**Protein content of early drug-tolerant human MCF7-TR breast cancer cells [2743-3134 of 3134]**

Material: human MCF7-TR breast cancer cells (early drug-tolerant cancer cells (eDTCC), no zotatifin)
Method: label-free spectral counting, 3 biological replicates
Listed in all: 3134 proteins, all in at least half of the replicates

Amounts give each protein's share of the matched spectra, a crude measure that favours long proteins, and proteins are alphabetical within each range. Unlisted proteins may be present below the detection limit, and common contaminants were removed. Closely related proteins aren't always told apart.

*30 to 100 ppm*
symbol	accession	protein
AARS2	Q5JTZ9	Alanine--tRNA ligase, mitochondrial
AATF	Q9NY61	Protein AATF
ABCD1	P33897	ATP-binding cassette sub-family D member 1
ABRAXAS2	Q15018	BRISC complex subunit Abraxas 2
ACAP2	Q15057	Arf-GAP with coiled-coil, ANK repeat and PH domain-containing protein 2
ACSL4	O60488	Long-chain-fatty-acid--CoA ligase 4
ACTR1B	P42025	Beta-centractin
ACTR3B	Q9P1U1	Actin-related protein 3B
ACYP1	P07311	Acylphosphatase-1
AFTPH	Q6ULP2	Aftiphilin
AGAP3	Q96P47	Arf-GAP with GTPase, ANK repeat and PH domain-containing protein 3
AGPAT1	Q99943	1-acyl-sn-glycerol-3-phosphate acyltransferase alpha
ALKBH5	Q6P6C2	RNA demethylase ALKBH5
ANLN	Q9NQW6	Anillin
AP1G2	O75843	AP-1 complex subunit gamma-like 2
APOOL	Q6UXV4	MICOS complex subunit MIC27
ARAP1	Q96P48	Arf-GAP with Rho-GAP domain, ANK repeat and PH domain-containing protein 1
ARHGAP12	Q8IWW6	Rho GTPase-activating protein 12
ARHGAP17	Q68EM7	Rho GTPase-activating protein 17
ARMC6	Q6NXE6	Armadillo repeat-containing protein 6
ASCC1	Q8N9N2	Activating signal cointegrator 1 complex subunit 1
ATAD2	Q6PL18	ATPase family AAA domain-containing protein 2
ATG7	O95352	Ubiquitin-like modifier-activating enzyme ATG7
ATXN7L3B	Q96GX2	Ataxin-7-like protein 3B
BAG1	Q99933	BAG family molecular chaperone regulator 1
BCAP31	P51572	B-cell receptor-associated protein 31
BCCIP	Q9P287	BRCA2 and CDKN1A-interacting protein
BID	P55957	BH3-interacting domain death agonist
BRAF	P15056	Serine/threonine-protein kinase B-raf
BRD2	P25440	Bromodomain-containing protein 2
BTF3L4	Q96K17	Transcription factor BTF3 homolog 4
CALCOCO2	Q13137	Calcium-binding and coiled-coil domain-containing protein 2
CARMIL1	Q5VZK9	F-actin-uncapping protein LRRC16A
CCDC22	O60826	Coiled-coil domain-containing protein 22
CCDC85C	A6NKD9	Coiled-coil domain-containing protein 85C
CCS	O14618	Copper chaperone for superoxide dismutase
CD55	P08174	Complement decay-accelerating factor
CD59	P13987	CD59 glycoprotein
CDC27	P30260	Cell division cycle protein 27 homolog
CDH1	P12830	Cadherin-1
CDK18	Q07002	Cyclin-dependent kinase 18
CDK9	P50750	Cyclin-dependent kinase 9
CEP43	O95684	Centrosomal protein 43
CFAP20	Q9Y6A4	Cilia- and flagella-associated protein 20
CFAP298	P57076	Cilia- and flagella-associated protein 298
CGREF1	Q99674	Cell growth regulator with EF hand domain protein 1
CHCHD2P9	Q5T1J5	Putative coiled-coil-helix-coiled-coil-helix domain-containing protein CHCHD2P9, mitochondrial
CHMP1A	Q9HD42	Charged multivesicular body protein 1a
CHMP7	Q8WUX9	Charged multivesicular body protein 7
CIAO1	O76071	Probable cytosolic iron-sulfur protein assembly protein CIAO1
CIAO3	Q9H6Q4	Cytosolic iron-sulfur assembly component 3
CLIP1	P30622	CAP-Gly domain-containing linker protein 1
CNN2	Q99439	Calponin-2
CNOT11	Q9UKZ1	CCR4-NOT transcription complex subunit 11
COG5	Q9UP83	Conserved oligomeric Golgi complex subunit 5
COMMD2	Q86X83	COMM domain-containing protein 2
COMMD4	Q9H0A8	COMM domain-containing protein 4
COX11	Q9Y6N1	Cytochrome c oxidase assembly protein COX11, mitochondrial
COX7A2	P14406	Cytochrome c oxidase subunit 7A2, mitochondrial
CRBN	Q96SW2	Protein cereblon
CRELD1	Q96HD1	Protein disulfide isomerase CRELD1
CROT	Q9UKG9	Peroxisomal carnitine O-octanoyltransferase
CTAGE1	Q96RT6	cTAGE family member 2
CTNNBL1	Q8WYA6	Beta-catenin-like protein 1
CWC22	Q9HCG8	Pre-mRNA-splicing factor CWC22 homolog
CYP20A1	Q6UW02	Cytochrome P450 20A1
DCAF13	Q9NV06	DDB1- and CUL4-associated factor 13
DCK	P27707	Deoxycytidine kinase
DDR1	Q08345	Epithelial discoidin domain-containing receptor 1
DDX27	Q96GQ7	Probable ATP-dependent RNA helicase DDX27
DDX31	Q9H8H2	ATP-dependent DNA helicase DDX31
DDX51	Q8N8A6	ATP-dependent RNA helicase DDX51
DDX55	Q8NHQ9	ATP-dependent RNA helicase DDX55
DDX56	Q9NY93	Probable ATP-dependent RNA helicase DDX56
DENND4C	Q5VZ89	DENN domain-containing protein 4C
DHRS4	Q9BTZ2	Dehydrogenase/reductase SDR family member 4
DHRS7	Q9Y394	Dehydrogenase/reductase SDR family member 7
DHX37	Q8IY37	Probable ATP-dependent RNA helicase DHX37
DHX40	Q8IX18	Probable ATP-dependent RNA helicase DHX40
DIMT1	Q9UNQ2	Dimethyladenosine transferase
DIP2B	Q9P265	Disco-interacting protein 2 homolog B
DLGAP4	Q9Y2H0	Disks large-associated protein 4
DNAJB4	Q9UDY4	DnaJ homolog subfamily B member 4
DNAJB6	O75190	DnaJ homolog subfamily B member 6
DNAJC2	Q99543	DnaJ homolog subfamily C member 2
DOHH	Q9BU89	Deoxyhypusine hydroxylase
DPCD	Q9BVM2	Protein DPCD
DPF2	Q92785	Zinc finger protein ubi-d4
DR1	Q01658	Protein Dr1
DUSP12	Q9UNI6	Dual specificity protein phosphatase 12
DUSP23	Q9BVJ7	Dual specificity protein phosphatase 23
DUSP3	P51452	Dual specificity protein phosphatase 3
DYNLRB1	Q9NP97	Dynein light chain roadblock-type 1
EIF2B3	Q9NR50	Translation initiation factor eIF2B subunit gamma
ELMO2	Q96JJ3	Engulfment and cell motility protein 2
ELOB	Q15370	Elongin-B
EMC4	Q5J8M3	ER membrane protein complex subunit 4
EMG1	Q92979	Ribosomal RNA small subunit methyltransferase NEP1
ERCC3	P19447	General transcription and DNA repair factor IIH helicase/translocase subunit XPB
EXOC6	Q8TAG9	Exocyst complex component 6
EXOSC9	Q06265	Exosome complex component RRP45
F8A1	P23610	40-kDa huntingtin-associated protein
FAF1	Q9UNN5	FAS-associated factor 1
FAM136A	Q96C01	Protein FAM136A
FAM3C	Q92520	Protein FAM3C
FAM8A1	Q9UBU6	Protein FAM8A1
FANCI	Q9NVI1	Fanconi anemia group I protein
FBXO7	Q9Y3I1	F-box only protein 7
FHIP2B	Q86V87	FHF complex subunit HOOK-interacting protein 2B
FHOD1	Q9Y613	FH1/FH2 domain-containing protein 1
FLAD1	Q8NFF5	FAD synthase
FLT4	P35916	Vascular endothelial growth factor receptor 3
FOCAD	Q5VW36	Focadhesin
FOXA1	P55317	Hepatocyte nuclear factor 3-alpha
FUCA2	Q9BTY2	Plasma alpha-L-fucosidase
GALNT2	Q10471	Polypeptide N-acetylgalactosaminyltransferase 2
GALNT3	Q14435	Polypeptide N-acetylgalactosaminyltransferase 3
GAN	Q9H2C0	Gigaxonin
GATD1	Q8NB37	Glutamine amidotransferase-like class 1 domain-containing protein 1
GBP3	Q9H0R5	Guanylate-binding protein 3
GCA	P28676	Grancalcin
GDPD3	Q7L5L3	Lysophospholipase D GDPD3
GLMN	Q92990	Glomulin
GLRX	P35754	Glutaredoxin-1
GLT8D1	Q68CQ7	Glycosyltransferase 8 domain-containing protein 1
GLYR1	Q49A26	Cytokine-like nuclear factor N-PAC
GMIP	Q9P107	GEM-interacting protein
GMPR2	Q9P2T1	GMP reductase 2
GNL2	Q13823	Nucleolar GTP-binding protein 2
GOLIM4	O00461	Golgi integral membrane protein 4
GOLM1	Q8NBJ4	Golgi membrane protein 1
GOLT1B	Q9Y3E0	Vesicle transport protein GOT1B
GPAA1	O43292	GPI-anchor transamidase component GPAA1
GSKIP	Q9P0R6	GSK3B-interacting protein
GSTZ1	O43708	Maleylacetoacetate isomerase
GTF2H1	P32780	General transcription factor IIH subunit 1
GTPBP2	Q9BX10	GTP-binding protein 2
HADH	Q16836	Hydroxyacyl-coenzyme A dehydrogenase, mitochondrial
HAX1	O00165	HCLS1-associated protein X-1
HCCS	P53701	Holocytochrome c-type synthase
HDAC6	Q9UBN7	Protein deacetylase HDAC6
HDGFL2	Q7Z4V5	Hepatoma-derived growth factor-related protein 2
HIKESHI	Q53FT3	Protein Hikeshi
HLTF	Q14527	Helicase-like transcription factor
HPS6	Q86YV9	BLOC-2 complex member HPS6
HSD3B7	Q9H2F3	3 beta-hydroxysteroid dehydrogenase type 7
HTATIP2	Q9BUP3	Protein HTATIP2
IFI27	P40305	Interferon alpha-inducible protein 27, mitochondrial
IGBP1	P78318	Immunoglobulin-binding protein 1
IKBKG	Q9Y6K9	NF-kappa-B essential modulator
IMP3	Q9NV31	U3 small nucleolar ribonucleoprotein protein IMP3
INPP5B	P32019	Type II inositol 1,4,5-trisphosphate 5-phosphatase
INTS4	Q96HW7	Integrator complex subunit 4
IRF2BP2	Q7Z5L9	Interferon regulatory factor 2-binding protein 2
IRF3	Q14653	Interferon regulatory factor 3
ISG20	Q96AZ6	Interferon-stimulated gene 20 kDa protein
KAT7	O95251	Histone acetyltransferase KAT7
KBTBD2	Q8IY47	Kelch repeat and BTB domain-containing protein 2
KDSR	Q06136	3-ketodihydrosphingosine reductase
KIF2A	O00139	Kinesin-like protein KIF2A
KLHDC4	Q8TBB5	Kelch domain-containing protein 4
LACTB	P83111	Serine beta-lactamase-like protein LACTB, mitochondrial
LAMC1	P11047	Laminin subunit gamma-1
LANCL1	O43813	Glutathione S-transferase LANCL1
LEO1	Q8WVC0	RNA polymerase-associated protein LEO1
LIG3	P49916	DNA ligase 3
LIN7A	O14910	Protein lin-7 homolog A
LIN7C	Q9NUP9	Protein lin-7 homolog C
LIPT2	A6NK58	Octanoyl-[acyl-carrier-protein]:protein N-octanoyltransferase LIPT2, mitochondrial
LLGL1	Q15334	Lethal(2) giant larvae protein homolog 1
LPP	Q93052	Lipoma-preferred partner
LRSAM1	Q6UWE0	E3 ubiquitin-protein ligase LRSAM1
LSM12	Q3MHD2	Protein LSM12
LYPLA1	O75608	Acyl-protein thioesterase 1
LYSMD2	Q8IV50	LysM and putative peptidoglycan-binding domain-containing protein 2
LZTFL1	Q9NQ48	Leucine zipper transcription factor-like protein 1
MAN1A2	O60476	Mannosyl-oligosaccharide 1,2-alpha-mannosidase IB
MANBA	O00462	Beta-mannosidase
MCU	Q8NE86	Calcium uniporter protein, mitochondrial
MEN1	O00255	Menin
MFN2	O95140	Mitofusin-2
MGST1	P10620	Microsomal glutathione S-transferase 1
MKI67	P46013	Proliferation marker protein Ki-67
MLPH	Q9BV36	Melanophilin
MLYCD	O95822	Malonyl-CoA decarboxylase, mitochondrial
MMAB	Q96EY8	Corrinoid adenosyltransferase MMAB
MOB4	Q9Y3A3	MOB-like protein phocein
MPG	P29372	DNA-3-methyladenine glycosylase
MPHOSPH10	O00566	U3 small nucleolar ribonucleoprotein protein MPP10
MPP7	Q5T2T1	MAGUK p55 subfamily member 7
MRE11	P49959	Double-strand break repair protein MRE11
MRPL12	P52815	Large ribosomal subunit protein bL12m
MRPL38	Q96DV4	Large ribosomal subunit protein mL38
MRPL50	Q8N5N7	Large ribosomal subunit protein mL50
MRPS18B	Q9Y676	Small ribosomal subunit protein mS40
MRPS26	Q9BYN8	Small ribosomal subunit protein mS26
MRPS7	Q9Y2R9	Small ribosomal subunit protein uS7m
MT2A	P02795	Metallothionein-2
MTHFS	P49914	5-formyltetrahydrofolate cyclo-ligase
MVB12A	Q96EY5	Multivesicular body subunit 12A
MVK	Q03426	Mevalonate kinase
MVP	Q14764	Major vault protein
NAA10	P41227	N-alpha-acetyltransferase 10
NAT1	P18440	Arylamine N-acetyltransferase 1
NBEA	Q8NFP9	Neurobeachin
NCAPH	Q15003	Condensin complex subunit 2
NCDN	Q9UBB6	Neurochondrin
NDRG1	Q92597	Protein NDRG1
NDUFA2	O43678	NADH dehydrogenase [ubiquinone] 1 alpha subcomplex subunit 2
NDUFB11	Q9NX14	NADH dehydrogenase [ubiquinone] 1 beta subcomplex subunit 11, mitochondrial
NDUFB4	O95168	NADH dehydrogenase [ubiquinone] 1 beta subcomplex subunit 4
NDUFB8	O95169	NADH dehydrogenase [ubiquinone] 1 beta subcomplex subunit 8, mitochondrial
NDUFS5	O43920	NADH dehydrogenase [ubiquinone] iron-sulfur protein 5
NF1	P21359	Neurofibromin
NFKB1	P19838	Nuclear factor NF-kappa-B p105 subunit
NFU1	Q9UMS0	NFU1 iron-sulfur cluster scaffold homolog, mitochondrial
NHLRC3	Q5JS37	NHL repeat-containing protein 3
NIBAN1	Q9BZQ8	Protein Niban 1
NKRF	O15226	NF-kappa-B-repressing factor
NSA2	O95478	Ribosome biogenesis protein NSA2 homolog
NSUN4	Q96CB9	5-cytosine rRNA methyltransferase NSUN4
NUB1	Q9Y5A7	NEDD8 ultimate buster 1
NUDT16L1	Q9BRJ7	Tudor-interacting repair regulator protein
NUFIP2	Q7Z417	FMR1-interacting protein NUFIP2
NUP43	Q8NFH3	Nucleoporin Nup43
NUP62	P37198	Nuclear pore glycoprotein p62
NUP88	Q99567	Nuclear pore complex protein Nup88
OCIAD2	Q56VL3	OCIA domain-containing protein 2
ORC4	O43929	Origin recognition complex subunit 4
OSBPL10	Q9BXB5	Oxysterol-binding protein-related protein 10
OSTF1	Q92882	Osteoclast-stimulating factor 1
OTUD6B	Q8N6M0	Deubiquitinase OTUD6B
OVCA2	Q8WZ82	Esterase OVCA2
OXR1	Q8N573	Oxidation resistance protein 1
P4HA1	P13674	Prolyl 4-hydroxylase subunit alpha-1
PABPC1L2A	Q5JQF8	Polyadenylate-binding protein 1-like 2
PACSIN3	Q9UKS6	Protein kinase C and casein kinase substrate in neurons protein 3
PAN2	Q504Q3	PAN2-PAN3 deadenylation complex catalytic subunit PAN2
PANK4	Q9NVE7	4'-phosphopantetheine phosphatase
PBK	Q96KB5	Lymphokine-activated killer T-cell-originated protein kinase
PCID2	Q5JVF3	PCI domain-containing protein 2
PDHX	O00330	Pyruvate dehydrogenase protein X component, mitochondrial
PDPK1	O15530	3-phosphoinositide-dependent protein kinase 1
PEX19	P40855	Peroxisomal biogenesis factor 19
PFDN6	O15212	Prefoldin subunit 6
PFN2	P35080	Profilin-2
PIGK	Q92643	GPI-anchor transamidase
PIP4K2C	Q8TBX8	Phosphatidylinositol 5-phosphate 4-kinase type-2 gamma
PITHD1	Q9GZP4	PITH domain-containing protein 1
PLGRKT	Q9HBL7	Plasminogen receptor (KT)
PLPBP	O94903	Pyridoxal phosphate homeostasis protein
POLD1	P28340	DNA polymerase delta catalytic subunit
POLG2	Q9UHN1	DNA polymerase subunit gamma-2
POLR2G	P62487	DNA-directed RNA polymerase II subunit RPB7
POLR2I	P36954	DNA-directed RNA polymerase II subunit RPB9
PPAT	Q06203	Amidophosphoribosyltransferase
PPIE	Q9UNP9	Peptidyl-prolyl cis-trans isomerase E
PPIL3	Q9H2H8	Peptidyl-prolyl cis-trans isomerase-like 3
PPOX	P50336	Protoporphyrinogen oxidase
PPP1R10	Q96QC0	Serine/threonine-protein phosphatase 1 regulatory subunit 10
PPP1R9B	Q96SB3	Neurabin-2
PPP3CA	Q08209	Protein phosphatase 3 catalytic subunit alpha
PRKAB1	Q9Y478	5'-AMP-activated protein kinase subunit beta-1
PRMT6	Q96LA8	Protein arginine N-methyltransferase 6
PRP4K	Q13523	Serine/threonine-protein kinase PRP4 homolog
PRPF3	O43395	U4/U6 small nuclear ribonucleoprotein Prp3
PRPF38A	Q8NAV1	Pre-mRNA-splicing factor 38A
PSMF1	Q92530	Proteasome inhibitor PI31 subunit
PSMG2	Q969U7	Proteasome assembly chaperone 2
PTPN12	Q05209	Tyrosine-protein phosphatase non-receptor type 12
PTPRK	Q15262	Receptor-type tyrosine-protein phosphatase kappa
PXN	P49023	Paxillin
PYCARD	Q9ULZ3	Apoptosis-associated speck-like protein containing a CARD
PYGL	P06737	Glycogen phosphorylase, liver form
QPCTL	Q9NXS2	Glutaminyl-peptide cyclotransferase-like protein
RAB17	Q9H0T7	Ras-related protein Rab-17
RAB24	Q969Q5	Ras-related protein Rab-24
RAB27A	P51159	Ras-related protein Rab-27A
RAB32	Q13637	Ras-related protein Rab-32
RAC2	P15153	Ras-related C3 botulinum toxin substrate 2
RAF1	P04049	RAF proto-oncogene serine/threonine-protein kinase
RALB	P11234	Ras-related protein Ral-B
RALGAPB	Q86X10	Ral GTPase-activating protein subunit beta
RALYL	Q86SE5	RNA-binding Raly-like protein
RANBP3	Q9H6Z4	Ran-binding protein 3
RANBP9	Q96S59	Ran-binding protein 9
RAPH1	Q70E73	Ras-associated and pleckstrin homology domains-containing protein 1
RBM3	P98179	RNA-binding protein 3
RBM47	A0AV96	RNA-binding protein 47
RBM5	P52756	RNA-binding protein 5
RBMXL3	Q8N7X1	RNA-binding motif protein, X-linked-like-3
RCL1	Q9Y2P8	RNA 3'-terminal phosphate cyclase-like protein
REEP6	Q96HR9	Receptor expression-enhancing protein 6
RIF1	Q5UIP0	Telomere-associated protein RIF1
RILPL1	Q5EBL4	RILP-like protein 1
RNASET2	O00584	Ribonuclease T2
RNF114	Q9Y508	E3 ubiquitin-protein ligase RNF114
RNF31	Q96EP0	E3 ubiquitin-protein ligase RNF31
RPA2	P15927	Replication protein A 32 kDa subunit
RPS6KA2	Q15349	Ribosomal protein S6 kinase alpha-2
RRAS	P10301	Ras-related protein R-Ras
RRAS2	P62070	Ras-related protein R-Ras2
RRP7A	Q9Y3A4	Ribosomal RNA-processing protein 7 homolog A
RUFY1	Q96T51	RUN and FYVE domain-containing protein 1
RUSF1	Q96GQ5	RUS family member 1
S100A13	Q99584	Protein S100-A13
SAAL1	Q96ER3	Protein SAAL1
SART1	O43290	U4/U6.U5 tri-snRNP-associated protein 1
SBNO1	A3KN83	Protein strawberry notch homolog 1
SCAF1	Q9H7N4	Splicing factor, arginine/serine-rich 19
SCARB2	Q14108	Lysosome membrane protein 2
SCFD2	Q8WU76	Sec1 family domain-containing protein 2
SCPEP1	Q9HB40	Retinoid-inducible serine carboxypeptidase
SCRN3	Q0VDG4	Secernin-3
SCYL2	Q6P3W7	SCY1-like protein 2
SCYL3	Q8IZE3	Protein-associating with the carboxyl-terminal domain of ezrin
SIRT3	Q9NTG7	NAD-dependent protein deacetylase sirtuin-3, mitochondrial
SLC27A3	Q5K4L6	Long-chain fatty acid transport protein 3
SMAP2	Q8WU79	Stromal membrane-associated protein 2
SMARCB1	Q12824	SWI/SNF-related matrix-associated actin-dependent regulator of chromatin subfamily B member 1
SMPD4	Q9NXE4	Sphingomyelin phosphodiesterase 4
SNRPE	P62304	Small nuclear ribonucleoprotein E
SNRPF	P62306	Small nuclear ribonucleoprotein F
SNW1	Q13573	SNW domain-containing protein 1
SOD2	P04179	Superoxide dismutase [Mn], mitochondrial
SPRYD7	Q5W111	SPRY domain-containing protein 7
SRPK1	Q96SB4	SRSF protein kinase 1
STAM	Q92783	Signal transducing adapter molecule 1
STRN4	Q9NRL3	Striatin-4
STX7	O15400	Syntaxin-7
SUMO1	P63165	Small ubiquitin-related modifier 1
SYNE1	Q8NF91	Nesprin-1
SYNGR2	O43760	Synaptogyrin-2
TAB1	Q15750	TGF-beta-activated kinase 1 and MAP3K7-binding protein 1
TAF4	O00268	Transcription initiation factor TFIID subunit 4
TAF6	P49848	Transcription initiation factor TFIID subunit 6
TBC1D4	O60343	TBC1 domain family member 4
TBC1D9B	Q66K14	TBC1 domain family member 9B
TCAF1	Q9Y4C2	TRPM8 channel-associated factor 1
TCEAL4	Q96EI5	Transcription elongation factor A protein-like 4
TEAD1	P28347	Transcriptional enhancer factor TEF-1
TENT4B	Q8NDF8	Terminal nucleotidyltransferase 4B
TFF1	P04155	Trefoil factor 1
THOC5	Q13769	THO complex subunit 5
TIGAR	Q9NQ88	Fructose-2,6-bisphosphatase TIGAR
TIMM10B	Q9Y5J6	Mitochondrial import inner membrane translocase subunit Tim10 B
TIMM13	Q9Y5L4	Mitochondrial import inner membrane translocase subunit Tim13
TIMM23	O14925	Mitochondrial import inner membrane translocase subunit Tim23
TIMM8A	O60220	Mitochondrial import inner membrane translocase subunit Tim8 A
TJP1	Q07157	Tight junction protein 1
TLE3	Q04726	Transducin-like enhancer protein 3
TMA16	Q96EY4	Translation machinery-associated protein 16
TMED5	Q9Y3A6	Transmembrane emp24 domain-containing protein 5
TMEM214	Q6NUQ4	Transmembrane protein 214
TMX3	Q96JJ7	Protein disulfide-isomerase TMX3
TMX4	Q9H1E5	Thioredoxin-related transmembrane protein 4
TOR1AIP2	Q8NFQ8	Torsin-1A-interacting protein 2
TOX4	O94842	TOX high mobility group box family member 4
TP53RK	Q96S44	EKC/KEOPS complex subunit TP53RK
TPP1	O14773	Tripeptidyl-peptidase 1
TRIR	Q9BQ61	Telomerase RNA component interacting RNase
TRMT1	Q9NXH9	tRNA (guanine(26)-N(2))-dimethyltransferase
TRMT5	Q32P41	tRNA (guanine(37)-N(1))-methyltransferase
TRPS1	Q9UHF7	Zinc finger transcription factor Trps1
TSTD1	Q8NFU3	Thiosulfate:glutathione sulfurtransferase
TUBG1	P23258	Tubulin gamma-1 chain
TUSC3	Q13454	Dolichyl-diphosphooligosaccharide--protein glycosyltransferase subunit TUSC3
UBE2D1	P51668	Ubiquitin-conjugating enzyme E2 D1
UBE2D4	Q9Y2X8	Ubiquitin-conjugating enzyme E2 D4
UBE2Z	Q9H832	Ubiquitin-conjugating enzyme E2 Z
UBR7	Q8N806	Putative E3 ubiquitin-protein ligase UBR7
UNK	Q9C0B0	RING finger protein unkempt homolog
UPF2	Q9HAU5	Regulator of nonsense transcripts 2
UQCRQ	O14949	Cytochrome b-c1 complex subunit 8
URB1	O60287	Nucleolar pre-ribosomal-associated protein 1
URB2	Q14146	Unhealthy ribosome biogenesis protein 2 homolog
USP13	Q92995	Ubiquitin carboxyl-terminal hydrolase 13
USP4	Q13107	Ubiquitin carboxyl-terminal hydrolase 4
VMP1	Q96GC9	Vacuole membrane protein 1
VRK1	Q99986	Serine/threonine-protein kinase VRK1
WASH2P	Q6VEQ5	WAS protein family homolog 2
WASHC2D	Q5SRD0	WASH complex subunit 2D
WNK1	Q9H4A3	Serine/threonine-protein kinase WNK1
XAB2	Q9HCS7	Pre-mRNA-splicing factor SYF1
XPC	Q01831	DNA repair protein complementing XP-C cells
ZC3H15	Q8WU90	Zinc finger CCCH domain-containing protein 15
ZC3H18	Q86VM9	Zinc finger CCCH domain-containing protein 18
ZFYVE16	Q7Z3T8	Zinc finger FYVE domain-containing protein 16
ZFYVE21	Q9BQ24	Zinc finger FYVE domain-containing protein 21
ZNF148	Q9UQR1	Zinc finger protein 148
ZNF512	Q96ME7	Zinc finger protein 512
ZNRD2	O60232	Protein ZNRD2